LacCer 18:2;O2/16:0

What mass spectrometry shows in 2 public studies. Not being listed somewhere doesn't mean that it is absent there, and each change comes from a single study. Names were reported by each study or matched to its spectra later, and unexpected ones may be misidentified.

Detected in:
  blood plasma (Canis lupus familiaris); 1 study
  liver (Mus musculus); 1 study

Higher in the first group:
  liver of Ldlr-/- mice fed a high-fat diet | myriocin vs no myriocin, both on trans unsaturated high-fat diet | 1.8× (n=9)